## Rattus norvegicus Cep131 (Centrosomal protein 131)

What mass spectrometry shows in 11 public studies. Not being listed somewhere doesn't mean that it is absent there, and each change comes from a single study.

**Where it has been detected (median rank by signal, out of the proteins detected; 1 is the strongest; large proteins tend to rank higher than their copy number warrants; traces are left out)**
• spermatocytes | #720 of 4300 (1 study)
• spermatids | #750 of 4200 (1 study)
• heart primordium | #1600 of 7200 (1 study)
• Sertoli cells | #1600 of 4400 (1 study)
• primitive heart tube | #2400 of 7100 (1 study)
• neurointermediate lobe of pituitary | #2500 of 7000 (1 study)
• heart | #2500 of 6500 (2 studies, 1400 to 3600)
• cortical neurons | #2200 of 4700 (1 study)
• testis | #2500 of 5600 (1 study)
• INS-1E cells | #4700 of 10000 (1 study)
• left ventricle | #3600 of 5400 (1 study)
• left atrium | #3900 of 5600 (1 study)

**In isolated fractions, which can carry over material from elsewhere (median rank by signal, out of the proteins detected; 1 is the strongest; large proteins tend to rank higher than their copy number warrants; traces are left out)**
• INS-1E cells, nucleus | #1600 of 9300 (1 study)

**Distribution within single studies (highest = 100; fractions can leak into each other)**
• fractions of INS-1E cells: nucleus 100, whole 16, membranes 14, cytoplasm 8

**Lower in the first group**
• Tbx18 transduction vs GFP transduction [neonatal rat ventricular myocytes in culture]: 1.5× (n=5)

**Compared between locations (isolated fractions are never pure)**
• cytoplasm vs total lysate [Rattus norvegicus INS-1E cells]: 2.7× lower (n=3)
• nucleus vs total lysate [Rattus norvegicus INS-1E cells]: 6× higher (n=3)
• testis vs kidney [Rattus norvegicus]: 7.8× higher (n=4)

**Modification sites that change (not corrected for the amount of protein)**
• S138 phosphorylation (D4AEL8): DNP vs untreated [differentiated rat L6 myotubes]: 2.4× lower (n=4)
• S138 phosphorylation (D4AEL8): hyperosmotic stress vs untreated [differentiated rat L6 myotubes]: 1.6× lower (n=3)
• S142 phosphorylation (D4AEL8): hyperosmotic stress vs untreated [differentiated rat L6 myotubes]: 1.7× lower (n=3)
• S144 phosphorylation (D4AEL8): DNP vs untreated [differentiated rat L6 myotubes]: 2× lower (n=4)
• S206 phosphorylation (D4AEL8): aripiprazole vs untreated [differentiated rat L6 myotubes]: 2× higher (n=4)
• S232 and/or S235 phosphorylation (D4AEL8): DNP vs untreated [differentiated rat L6 myotubes]: 2.7× higher (n=4)
• S304 phosphorylation (D4AEL8): hyperosmotic stress vs untreated [differentiated rat L6 myotubes]: 2.2× higher (n=3)
• S47 phosphorylation (D4AEL8): hyperosmotic stress vs untreated [differentiated rat L6 myotubes]: 2× higher (n=3)
• T50 phosphorylation (D4AEL8): DNP vs untreated [differentiated rat L6 myotubes]: 1.7× higher (n=4)